Title: At4g22000, (thale cress) hypothetical protein in Arabidopsis thaliana [AT4G22000]

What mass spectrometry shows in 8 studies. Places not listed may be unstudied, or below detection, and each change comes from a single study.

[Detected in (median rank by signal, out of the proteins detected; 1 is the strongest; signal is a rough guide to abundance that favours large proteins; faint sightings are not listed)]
mature pollen: no. 1300 of 3700 (1 study)
root: no. 2100 of 7300 (2 studies, 1900 to 2300)
whole plant: no. 3300 of 8500 (2 studies, 3200 to 3400)
cell suspension culture: no. 3200 of 4800 (1 study)
seed: no. 5400 of 7800 (1 study)

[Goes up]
nitrogen starvation vs control with nitrogen [Arabidopsis thaliana Col-0 plants]: 3.4× (n=4)
nitrogen starvation vs control with nitrogen, in atg7 knockout [Arabidopsis thaliana plants]: 1.6× (n=4)
nitrogen starvation vs control with nitrogen, in atg8 nine-gene mutant [Arabidopsis thaliana plants]: 1.9× (n=4)

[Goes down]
nitrogen starvation vs control with nitrogen, in atg5 knockout [Arabidopsis thaliana plants]: 3.5× (n=4)

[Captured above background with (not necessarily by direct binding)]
TurboID-ROP6 pull-down vs TurboID-YFP alone, both mock-treated [streptavidin pull-downs from 7-day-old Arabidopsis thaliana seedlings expressing TurboID-Venus-ROP6 vs streptavidin pull-downs from 7-day-old Arabidopsis thaliana seedlings expressing TurboID-YFP]: 4× (n=3)
TurboID-ROP6 pull-down vs TurboID-YFP alone, both IAA-treated [streptavidin pull-downs from 7-day-old Arabidopsis thaliana seedlings expressing TurboID-Venus-ROP6 vs streptavidin pull-downs from 7-day-old Arabidopsis thaliana seedlings expressing TurboID-YFP]: 2.9× (n=3)